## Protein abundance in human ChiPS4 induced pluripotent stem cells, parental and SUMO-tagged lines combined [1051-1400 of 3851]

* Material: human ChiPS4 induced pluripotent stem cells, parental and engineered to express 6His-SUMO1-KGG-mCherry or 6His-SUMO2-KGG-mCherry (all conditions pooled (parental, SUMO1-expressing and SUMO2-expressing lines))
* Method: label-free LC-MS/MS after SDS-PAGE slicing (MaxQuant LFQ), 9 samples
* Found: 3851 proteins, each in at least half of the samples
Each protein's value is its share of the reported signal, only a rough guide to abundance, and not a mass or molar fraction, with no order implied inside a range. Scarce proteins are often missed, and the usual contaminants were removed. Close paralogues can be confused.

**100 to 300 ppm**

| gene | protein id | description |
| --- | --- | --- |
| ACADVL | P49748 | Very long-chain specific acyl-CoA dehydrogenase, mitochondrial |
| ADRM1 | Q16186 | Proteasomal ubiquitin receptor ADRM1 |
| ALDH2 | P05091 | Aldehyde dehydrogenase, mitochondrial |
| ANP32E | Q9BTT0 | Acidic leucine-rich nuclear phosphoprotein 32 family member E |
| APEH | P13798 | Acylamino-acid-releasing enzyme |
| ARF6 | P62330 | ADP-ribosylation factor 6 |
| BCCIP | Q9P287 | BRCA2 and CDKN1A-interacting protein |
| CHMP4B | Q9H444 | Charged multivesicular body protein 4b |
| CHTOP | Q9Y3Y2 | Chromatin target of PRMT1 protein |
| CRK | P46108 | Adapter molecule crk |
| CROCC | Q5TZA2 | Rootletin |
| CTBP2 | P56545 | C-terminal-binding protein 2 |
| DAZAP1 | Q96EP5 | DAZ-associated protein 1 |
| DNAAF5 | Q86Y56 | Dynein axonemal assembly factor 5 |
| DNAJC9 | Q8WXX5 | DnaJ homolog subfamily C member 9 |
| DNMT3A | Q9Y6K1 | DNA (cytosine-5)-methyltransferase 3A |
| DYNLT1 | P63172 | Dynein light chain Tctex-type 1 |
| ECHS1 | P30084 | Enoyl-CoA hydratase, mitochondrial |
| ECI1 | P42126 | Enoyl-CoA delta isomerase 1, mitochondrial |
| EIF1B | O60739 | Eukaryotic translation initiation factor 1b |
| EIF2S2 | P20042 | Eukaryotic translation initiation factor 2 subunit 2 |
| ENAH | Q8N8S7 | Protein enabled homolog |
| FN1 | P02751 | Fibronectin |
| FTSJ3 | Q8IY81 | pre-rRNA 2'-O-ribose RNA methyltransferase FTSJ3 |
| GEMIN5 | Q8TEQ6 | Gem-associated protein 5 |
| GET3 | O43681 | ATPase GET3 |
| GPX1 | P07203 | Glutathione peroxidase 1 |
| GRPEL1 | Q9HAV7 | GrpE protein homolog 1, mitochondrial |
| GTPBP4 | Q9BZE4 | GTP-binding protein 4 |
| JUP | P14923 | Junction plakoglobin |
| KIF11 | P52732 | Kinesin-like protein KIF11 |
| LAMP1 | P11279 | Lysosome-associated membrane glycoprotein 1 |
| MAP1LC3B/MAP1LC3B2 | Q9GZQ8 | Microtubule-associated protein 1 light chain 3 beta |
| MOB1B | Q7L9L4 | MOB kinase activator 1B |
| MRPL13 | Q9BYD1 | Large ribosomal subunit protein uL13m |
| MRPS34 | P82930 | Small ribosomal subunit protein mS34 |
| MTPN | P58546 | Myotrophin |
| NDUFA5 | Q16718 | NADH dehydrogenase [ubiquinone] 1 alpha subcomplex subunit 5 |
| NDUFB4 | O95168 | NADH dehydrogenase [ubiquinone] 1 beta subcomplex subunit 4 |
| NSFL1C | Q9UNZ2 | NSFL1 cofactor p47 |
| NTPCR | Q9BSD7 | Cancer-related nucleoside-triphosphatase |
| NUBP2 | Q9Y5Y2 | Cytosolic Fe-S cluster assembly factor NUBP2 |
| PDCD6 | O75340 | Programmed cell death protein 6 |
| PDHA1 | P08559 | Pyruvate dehydrogenase E1 component subunit alpha, somatic form, mitochondrial |
| PDLIM5 | Q96HC4 | PDZ and LIM domain protein 5 |
| PGM1 | P36871 | Phosphoglucomutase-1 |
| PLCB3 | Q01970 | 1-phosphatidylinositol 4,5-bisphosphate phosphodiesterase beta-3 |
| PLD3 | Q8IV08 | 5'-3' exonuclease PLD3 |
| POLR2A | P24928 | DNA-directed RNA polymerase II subunit RPB1 |
| POLR2B | P30876 | DNA-directed RNA polymerase II subunit RPB2 |
| POLR2C | P19387 | DNA-directed RNA polymerase II subunit RPB3 |
| POR | P16435 | NADPH--cytochrome P450 reductase |
| PPAT | Q06203 | Amidophosphoribosyltransferase |
| PPID | Q08752 | Peptidyl-prolyl cis-trans isomerase D |
| PPIH | O43447 | Peptidyl-prolyl cis-trans isomerase H |
| PPP2R2A | P63151 | Serine/threonine-protein phosphatase 2A 55 kDa regulatory subunit B alpha isoform |
| PRPF40A | O75400 | Pre-mRNA-processing factor 40 homolog A |
| PRPF6 | O94906 | Pre-mRNA-processing factor 6 |
| PSMD4 | P55036 | 26S proteasome non-ATPase regulatory subunit 4 |
| RAB34 | Q9BZG1 | Ras-related protein Rab-34 |
| SAFB2 | Q14151 | Scaffold attachment factor B2 |
| SART3 | Q15020 | Spliceosome associated factor 3, U4/U6 recycling protein |
| SCO1 | O75880 | Protein SCO1 homolog, mitochondrial |
| SEC61B | P60468 | Protein transport protein Sec61 subunit beta |
| SH3BGRL3 | Q9H299 | SH3 domain-binding glutamic acid-rich-like protein 3 |
| SNX2 | O60749 | Sorting nexin-2 |
| SRP68 | Q9UHB9 | Signal recognition particle subunit SRP68 |
| SUPT5H | O00267 | Transcription elongation factor SPT5 |
| TBCD | Q9BTW9 | Tubulin-specific chaperone D |
| TECR | Q9NZ01 | Very-long-chain enoyl-CoA reductase |
| TOMM70 | O94826 | Mitochondrial import receptor subunit TOM70 |
| TSFM | P43897 | Elongation factor Ts, mitochondrial |
| TTLL12 | Q14166 | Tubulin--tyrosine ligase-like protein 12 |
| VAPA | Q9P0L0 | Vesicle-associated membrane protein-associated protein A |
| VPS29 | Q9UBQ0 | Vacuolar protein sorting-associated protein 29 |
| XPO7 | Q9UIA9 | Exportin-7 |

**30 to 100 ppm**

| gene | protein id | protein |
| --- | --- | --- |
| AASDHPPT | Q9NRN7 | L-aminoadipate-semialdehyde dehydrogenase-phosphopantetheinyl transferase |
| ACADM | P11310 | Medium-chain specific acyl-CoA dehydrogenase, mitochondrial |
| ACAT1 | P24752 | Acetyl-CoA acetyltransferase, mitochondrial |
| ACO1 | P21399 | Cytoplasmic aconitate hydratase |
| ACSL3 | O95573 | Fatty acid CoA ligase Acsl3 |
| ACTR1A | P61163 | Alpha-centractin |
| ACTR2 | P61160 | Actin-related protein 2 |
| AFDN | P55196 | Afadin |
| AFG3L2 | Q9Y4W6 | Mitochondrial inner membrane m-AAA protease component AFG3L2 |
| AGPS | O00116 | Alkyldihydroxyacetonephosphate synthase, peroxisomal |
| AIMP1 | Q12904 | Aminoacyl tRNA synthase complex-interacting multifunctional protein 1 |
| AK3 | Q9UIJ7 | GTP:AMP phosphotransferase AK3, mitochondrial |
| ALDH3A2 | P51648 | Aldehyde dehydrogenase family 3 member A2 |
| ALDH9A1 | P49189 | 4-trimethylaminobutyraldehyde dehydrogenase |
| ANK3 | Q12955 | Ankyrin-3 |
| ANXA11 | P50995 | Annexin A11 |
| AP1B1 | Q10567 | AP-1 complex subunit beta-1 |
| AP2M1 | Q96CW1 | AP-2 complex subunit mu |
| AP2S1 | P53680 | AP-2 complex subunit sigma |
| AP3B1 | O00203 | AP-3 complex subunit beta-1 |
| AP3D1 | O14617 | AP-3 complex subunit delta-1 |
| APMAP | Q9HDC9 | Adipocyte plasma membrane-associated protein |
| ARFGEF1 | Q9Y6D6 | Brefeldin A-inhibited guanine nucleotide-exchange protein 1 |
| ARL3 | P36405 | ADP-ribosylation factor-like protein 3 |
| ARMT1 | Q9H993 | Damage-control phosphatase ARMT1 |
| ARPC1B | O15143 | Actin-related protein 2/3 complex subunit 1B |
| ASCC3 | Q8N3C0 | Activating signal cointegrator 1 complex subunit 3 |
| ASF1A | Q9Y294 | Histone chaperone ASF1A |
| ATP5MK | Q96IX5 | ATP synthase F(0) complex subunit k, mitochondrial |
| ATP6AP2 | O75787 | Renin receptor |
| ATP6V1B2 | P21281 | V-type proton ATPase subunit B, brain isoform |
| ATP6V1G1 | O75348 | V-type proton ATPase subunit G 1 |
| B4DLN1 | B4DLN1 | Mitochondrial dicarboxylate carrier |
| BAG2 | O95816 | BAG family molecular chaperone regulator 2 |
| BAG6 | P46379 | Large proline-rich protein BAG6 |
| BLVRB | P30043 | Flavin reductase (NADPH) |
| BOP1 | Q14137 | Ribosome biogenesis protein BOP1 |
| BRIX1 | Q8TDN6 | Ribosome biogenesis protein BRX1 homolog |
| C11orf98 | E9PRG8 | Uncharacterized protein C11orf98 |
| CA2 | P00918 | Carbonic anhydrase 2 |
| CAPG | P40121 | Macrophage-capping protein |
| CCAR1 | Q8IX12 | Cell division cycle and apoptosis regulator protein 1 |
| CCDC47 | Q96A33 | PAT complex subunit CCDC47 |
| CCNB1 | P14635 | G2/mitotic-specific cyclin-B1 |
| CHCHD3 | Q9NX63 | MICOS complex subunit MIC19 |
| CHLSN | Q9BRJ6 | Protein cholesin |
| CIAO2B | Q9Y3D0 | Cytosolic iron-sulfur assembly component 2B |
| CIAPIN1 | Q6FI81 | Anamorsin |
| CISD2 | Q8N5K1 | CDGSH iron-sulfur domain-containing protein 2 |
| CKMT1A | P12532 | Creatine kinase U-type, mitochondrial |
| CMPK1 | P30085 | UMP-CMP kinase |
| COPS2 | P61201 | COP9 signalosome complex subunit 2 |
| COPS3 | Q9UNS2 | COP9 signalosome complex subunit 3 |
| COPS4 | Q9BT78 | COP9 signalosome complex subunit 4 |
| COPS6 | Q7L5N1 | COP9 signalosome complex subunit 6 |
| COPS7B | Q9H9Q2 | COP9 signalosome complex subunit 7b |
| CPSF1 | Q10570 | Cleavage and polyadenylation specificity factor subunit 1 |
| CRMP1 | Q14194 | Dihydropyrimidinase-related protein 1 |
| CSNK1A1 | P48729 | Casein kinase I isoform alpha |
| CUL1 | Q13616 | Cullin-1 |
| CUL3 | Q13618 | Cullin-3 |
| CYRIB | Q9NUQ9 | CYFIP-related Rac1 interactor B |
| DCTN2 | Q13561 | Dynactin subunit 2 |
| DDX10 | Q13206 | Probable ATP-dependent RNA helicase DDX10 |
| DDX19A | Q9NUU7 | ATP-dependent RNA helicase DDX19A |
| DDX24 | Q9GZR7 | ATP-dependent RNA helicase DDX24 |
| DHX36 | Q9H2U1 | ATP-dependent DNA/RNA helicase DHX36 |
| DIAPH1 | O60610 | Protein diaphanous homolog 1 |
| DIMT1 | Q9UNQ2 | Dimethyladenosine transferase |
| DIS3 | Q9Y2L1 | Exosome complex exonuclease RRP44 |
| DLAT | P10515 | Dihydrolipoyllysine-residue acetyltransferase component of pyruvate dehydrogenase complex, mitochondrial |
| DLST | P36957 | Dihydrolipoyllysine-residue succinyltransferase component of 2-oxoglutarate dehydrogenase complex, mitochondrial |
| DNAJB6 | O75190 | DnaJ homolog subfamily B member 6 |
| DNAJC7 | Q99615 | DnaJ homolog subfamily C member 7 |
| DPM1 | O60762 | Dolichol-phosphate mannosyltransferase subunit 1 |
| DTYMK | P23919 | Thymidylate kinase |
| DYNC1I2 | Q13409 | Cytoplasmic dynein 1 intermediate chain 2 |
| DYNLRB1/DYNLRB2 | Q9NP97 | Dynein light chain roadblock-type 1 |
| EDC4 | Q6P2E9 | Enhancer of mRNA-decapping protein 4 |
| EIF2B1 | Q14232 | Translation initiation factor eIF2B subunit alpha |
| EIF3H | O15372 | Eukaryotic translation initiation factor 3 subunit H |
| EIF4A2 | Q14240 | Eukaryotic initiation factor 4A-II |
| EIF5 | P55010 | Eukaryotic translation initiation factor 5 |
| EML4 | Q9HC35 | Echinoderm microtubule-associated protein-like 4 |
| ENOPH1 | Q9UHY7 | Enolase-phosphatase E1 |
| ENY2 | Q9NPA8 | Transcription and mRNA export factor ENY2 |
| ERLIN2 | O94905 | Erlin-2 |
| EXOSC4 | Q9NPD3 | Exosome complex component RRP41 |
| FAM162A | Q96A26 | Protein FAM162A |
| FAM3C | Q92520 | Protein FAM3C |
| FDPS | P14324 | Farnesyl pyrophosphate synthase |
| FIS1 | Q9Y3D6 | Mitochondrial fission 1 protein |
| FKBP2 | P26885 | Peptidyl-prolyl cis-trans isomerase FKBP2 |
| FKBP8 | Q14318 | Peptidyl-prolyl cis-trans isomerase FKBP8 |
| FLII | Q13045 | Protein flightless-1 homolog |
| GATD3 | P0DPI2 | Glutamine amidotransferase-like class 1 domain-containing protein 3, mitochondrial |
| GFUS | Q13630 | GDP-L-fucose synthase |
| GIGYF2 | Q6Y7W6 | GRB10-interacting GYF protein 2 |
| GLS | O94925 | Glutaminase kidney isoform, mitochondrial |
| GNL3 | Q9BVP2 | Guanine nucleotide-binding protein-like 3 |
| GPC4 | O75487 | Glypican-4 |
| GSR | P00390 | Glutathione reductase, mitochondrial |
| H1-10 | Q92522 | Histone H1.10 |
| HADHB | P55084 | Trifunctional enzyme subunit beta, mitochondrial |
| HARS1 | P12081 | Histidine--tRNA ligase, cytoplasmic |
| HAT1 | O14929 | Histone acetyltransferase type B catalytic subunit |
| HDGFL2 | Q7Z4V5 | Hepatoma-derived growth factor-related protein 2 |
| HEXB | P07686 | Beta-hexosaminidase subunit beta |
| HMGA2 | P52926 | High mobility group protein HMGI-C |
| HMGCS1 | Q01581 | Hydroxymethylglutaryl-CoA synthase, cytoplasmic |
| HNRNPUL1 | Q9BUJ2 | Heterogeneous nuclear ribonucleoprotein U-like protein 1 |
| HYPK | Q9NX55 | Huntingtin-interacting protein K |
| IMPA1 | P29218 | Inositol monophosphatase 1 |
| IQGAP2 | Q13576 | Ras GTPase-activating-like protein IQGAP2 |
| ISOC2 | Q96AB3 | Isochorismatase domain-containing protein 2 |
| ITPA | Q9BY32 | Inosine triphosphate pyrophosphatase |
| KATNAL2 | Q8IYT4 | Katanin p60 ATPase-containing subunit A-like 2 |
| KDM1A | O60341 | Lysine-specific histone demethylase 1A |
| KIF1A | Q12756 | Kinesin-like protein KIF1A |
| KPNA3 | O00505 | Importin subunit alpha-4 |
| LAMTOR3 | Q9UHA4 | Ragulator complex protein LAMTOR3 |
| LMAN1 | P49257 | Protein ERGIC-53 |
| LRRC40 | Q9H9A6 | Leucine-rich repeat-containing protein 40 |
| LSM1 | O15116 | U6 snRNA-associated Sm-like protein LSm1 |
| LSM4 | Q9Y4Z0 | U6 snRNA-associated Sm-like protein LSm4 |
| LSM5 | Q9Y4Y9 | U6 snRNA-associated Sm-like protein LSm5 |
| LSM6 | P62312 | U6 snRNA-associated Sm-like protein LSm6 |
| MAP1S | Q66K74 | Microtubule-associated protein 1S |
| MAP2K2 | P36507 | Dual specificity mitogen-activated protein kinase kinase 2 |
| MAP4K4 | O95819 | Mitogen-activated protein kinase kinase kinase kinase 4 |
| MAZ | P56270 | Myc-associated zinc finger protein |
| MDC1 | Q14676 | Mediator of DNA damage checkpoint protein 1 |
| MESD | Q14696 | LRP chaperone MESD |
| METAP2 | P50579 | Methionine aminopeptidase 2 |
| MFF | Q9GZY8 | Mitochondrial fission factor |
| MMS19 | Q96T76 | MMS19 nucleotide excision repair protein homolog |
| MRPL11 | Q9Y3B7 | Large ribosomal subunit protein uL11m |
| MRPL14 | Q6P1L8 | Large ribosomal subunit protein uL14m |
| MRPL15 | Q9P015 | Large ribosomal subunit protein uL15m |
| MRPL21 | Q7Z2W9 | Large ribosomal subunit protein bL21m |
| MRPL23 | Q16540 | Large ribosomal subunit protein uL23m |
| MRPL28 | Q13084 | Large ribosomal subunit protein bL28m |
| MRPL41 | Q8IXM3 | Large ribosomal subunit protein mL41 |
| MRPL50 | Q8N5N7 | Large ribosomal subunit protein mL50 |
| MRPS28 | Q9Y2Q9 | Small ribosomal subunit protein bS1m |
| MTHFD1L | Q6UB35 | Monofunctional C1-tetrahydrofolate synthase, mitochondrial |
| MTHFD2 | P13995 | Bifunctional methylenetetrahydrofolate dehydrogenase/cyclohydrolase, mitochondrial |
| MTX2 | O75431 | Metaxin-2 |
| MYDGF | Q969H8 | Myeloid-derived growth factor |
| NAA10 | P41227 | N-alpha-acetyltransferase 10 |
| NAGK | Q9UJ70 | N-acetyl-D-glucosamine kinase |
| NCAPD2 | Q15021 | Condensin complex subunit 1 |
| NDUFA4 | O00483 | Cytochrome c oxidase subunit NDUFA4 |
| NDUFAF2 | Q8N183 | NADH dehydrogenase [ubiquinone] 1 alpha subcomplex assembly factor 2 |
| NDUFB10 | O96000 | NADH dehydrogenase [ubiquinone] 1 beta subcomplex subunit 10 |
| NDUFS2 | O75306 | NADH dehydrogenase [ubiquinone] iron-sulfur protein 2, mitochondrial |
| NID1 | P14543 | Nidogen-1 |
| NMT1 | P30419 | Glycylpeptide N-tetradecanoyltransferase 1 |
| NOL6 | Q9H6R4 | Nucleolar protein 6 |
| NQO1 | P15559 | NAD(P)H dehydrogenase [quinone] 1 |
| NRAS/KRAS | P01111 | GTPase NRas |
| NUP107 | P57740 | Nuclear pore complex protein Nup107 |
| NUP133 | Q8WUM0 | Nuclear pore complex protein Nup133 |
| NUP153 | P49790 | Nuclear pore complex protein Nup153 |
| NUP214 | P35658 | Nuclear pore complex protein Nup214 |
| NUP35 | Q8NFH5 | Nucleoporin NUP35 |
| NUP50 | Q9UKX7 | Nuclear pore complex protein Nup50 |
| NUP98 | P52948 | Nuclear pore complex protein Nup98-Nup96 |
| OGA | O60502 | Protein O-GlcNAcase |
| OGDH | Q02218 | 2-oxoglutarate dehydrogenase complex component E1 |
| OSTF1 | Q92882 | Osteoclast-stimulating factor 1 |
| OTUD6B | Q8N6M0 | Deubiquitinase OTUD6B |
| PAWR | Q96IZ0 | PRKC apoptosis WT1 regulator protein |
| PDS5A | Q29RF7 | Sister chromatid cohesion protein PDS5 homolog A |
| PDXDC1 | Q6P996 | Pyridoxal-dependent decarboxylase domain-containing protein 1 |
| PEA15 | Q15121 | Astrocytic phosphoprotein PEA-15 |
| PFKL | P17858 | ATP-dependent 6-phosphofructokinase, liver type |
| PGRMC2 | O15173 | Membrane-associated progesterone receptor component 2 |
| PITPNB | P48739 | Phosphatidylinositol transfer protein beta isoform |
| PLS1 | Q14651 | Plastin-1 |
| PMPCA | Q10713 | Mitochondrial-processing peptidase subunit alpha |
| PMPCB | O75439 | Mitochondrial-processing peptidase subunit beta |
| PNN | Q9H307 | Pinin |
| PNPT1 | Q8TCS8 | Polyribonucleotide nucleotidyltransferase 1, mitochondrial |
| POLD1 | P28340 | DNA polymerase delta catalytic subunit |
| POLDIP3 | Q9BY77 | Polymerase delta-interacting protein 3 |
| PPM1B | O75688 | Protein phosphatase 1B |
| PPP4C | P60510 | Serine/threonine-protein phosphatase 4 catalytic subunit |
| PREP | P48147 | Prolyl endopeptidase |
| PRPSAP2 | O60256 | Phosphoribosyl pyrophosphate synthase-associated protein 2 |
| PTGES2 | Q9H7Z7 | Prostaglandin E synthase 2 |
| PTGES3 | Q15185 | Prostaglandin E synthase 3 |
| PTGR1 | Q14914 | Prostaglandin reductase 1 |
| PTK7 | Q13308 | Inactive tyrosine-protein kinase 7 |
| PTRHD1 | Q6GMV3 | Putative peptidyl-tRNA hydrolase PTRHD1 |
| PUS7 | Q96PZ0 | Pseudouridylate synthase 7 homolog |
| PXDN | Q92626 | Peroxidasin homolog |
| PYCARD | Q9ULZ3 | Apoptosis-associated speck-like protein containing a CARD |
| PYGL | P06737 | Glycogen phosphorylase, liver form |
| QDPR | P09417 | Dihydropteridine reductase |
| QPRT | Q15274 | Nicotinate-nucleotide pyrophosphorylase [carboxylating] |
| RAB43 | Q86YS6 | Ras-related protein Rab-43 |
| RALA | P11233 | Ras-related protein Ral-A |
| RBM12 | Q9NTZ6 | RNA-binding protein 12 |
| RBM25 | P49756 | RNA-binding protein 25 |
| RBM39 | Q14498 | RNA-binding protein 39 |
| RCC1 | P18754 | Regulator of chromosome condensation |
| RDX | P35241 | Radixin |
| REEP5 | Q00765 | Receptor expression-enhancing protein 5 |
| RPRD1A | Q96P16 | Regulation of nuclear pre-mRNA domain-containing protein 1A |
| RPRD1B | Q9NQG5 | Regulation of nuclear pre-mRNA domain-containing protein 1B |
| RPS4Y1 | P22090 | Small ribosomal subunit protein eS4, Y isoform 1 |
| RRM2 | P31350 | Ribonucleoside-diphosphate reductase subunit M2 |
| RRP1B | Q14684 | Ribosomal RNA processing protein 1 homolog B |
| RRS1 | Q15050 | Ribosome biogenesis regulatory protein homolog |
| S100A11 | P31949 | Protein S100-A11 |
| SAP18 | O00422 | Histone deacetylase complex subunit SAP18 |
| SCFD1 | Q8WVM8 | Sec1 family domain-containing protein 1 |
| SCP2 | P22307 | Sterol carrier protein 2 |
| SCRN1 | Q12765 | Secernin-1 |
| SDCBP | O00560 | Syntenin-1 |
| SEC22B | O75396 | Vesicle-trafficking protein SEC22b |
| SEC23A | Q15436 | Protein transport protein Sec23A |
| SEC23B | Q15437 | Protein transport protein Sec23B |
| SEC61A1 | P61619 | Protein transport protein Sec61 subunit alpha isoform 1 |
| SEH1L | Q96EE3 | Nucleoporin SEH1 |
| SLC25A4 | P12235 | ADP/ATP translocase 1 |
| SMNDC1 | O75940 | Survival of motor neuron-related-splicing factor 30 |
| SNW1 | Q13573 | SNW domain-containing protein 1 |
| SPAG7 | O75391 | Sperm-associated antigen 7 |
| SPART | Q8N0X7 | Spartin |
| SRI | P30626 | Sorcin |
| SRP54 | P61011 | Signal recognition particle subunit SRP54 |
| SRP72 | O76094 | Signal recognition particle subunit SRP72 |
| SRPRB | Q9Y5M8 | Signal recognition particle receptor subunit beta |
| SRRM1 | Q8IYB3 | Serine/arginine repetitive matrix protein 1 |
| SRSF11 | Q05519 | Serine/arginine-rich splicing factor 11 |
| STAT1 | P42224 | Signal transducer and activator of transcription 1-alpha/beta |
| STAU1 | O95793 | Double-stranded RNA-binding protein Staufen homolog 1 |
| STOM | P27105 | Stomatin |
| STT3A | P46977 | Dolichyl-diphosphooligosaccharide--protein glycosyltransferase subunit STT3A |
| SUCLA2 | Q9P2R7 | Succinate--CoA ligase [ADP-forming] subunit beta, mitochondrial |
| SUPT6H | Q7KZ85 | Transcription elongation factor SPT6 |
| SYNJ2BP | P57105 | Synaptojanin-2-binding protein |
| TAF15 | Q92804 | TATA-binding protein-associated factor 2N |
| TAX1BP3 | O14907 | Tax1-binding protein 3 |
| TBL3 | Q12788 | Transducin beta-like protein 3 |
| TCERG1 | O14776 | Transcription elongation regulator 1 |
| TEX10 | Q9NXF1 | Testis-expressed protein 10 |
| TIAL1 | Q01085 | Nucleolysin TIAR |
| TIMM13 | Q9Y5L4 | Mitochondrial import inner membrane translocase subunit Tim13 |
| TIMM50 | Q3ZCQ8 | Mitochondrial import inner membrane translocase subunit TIM50 |
| TK1 | P04183 | Thymidine kinase, cytosolic |
| TMA7 | Q9Y2S6 | Translation machinery-associated protein 7 |
| TMX2 | Q9Y320 | Thioredoxin-related transmembrane protein 2 |
| TOMM34 | Q15785 | Mitochondrial import receptor subunit TOM34 |
| TOMM40 | O96008 | Mitochondrial import receptor subunit TOM40 homolog |
| TSNAX | Q99598 | Translin-associated protein X |
| TWF2 | Q6IBS0 | Twinfilin-2 |
| UBAP2 | Q5T6F2 | Ubiquitin-associated protein 2 |
| UBE2M | P61081 | NEDD8-conjugating enzyme Ubc12 |
| UBE2O | Q9C0C9 | (E3-independent) E2 ubiquitin-conjugating enzyme |
| UCHL3 | P15374 | Ubiquitin carboxyl-terminal hydrolase isozyme L3 |
| UCK2 | Q9BZX2 | Uridine-cytidine kinase 2 |
| UQCRQ | O14949 | Cytochrome b-c1 complex subunit 8 |
| UTP20 | O75691 | Small subunit processome component 20 homolog |
| VDAC3 | Q9Y277 | Non-selective voltage-gated ion channel VDAC3 |
| WDR12 | Q9GZL7 | Ribosome biogenesis protein WDR12 |
| WDR18 | Q9BV38 | WD repeat-containing protein 18 |
| WDR36 | Q8NI36 | WD repeat-containing protein 36 |
| WDR5 | P61964 | WD repeat-containing protein 5 |
| YKT6 | O15498 | Synaptobrevin homolog YKT6 |
| YTHDF3 | Q7Z739 | YTH domain-containing family protein 3 |
| ZC3H15 | Q8WU90 | Zinc finger CCCH domain-containing protein 15 |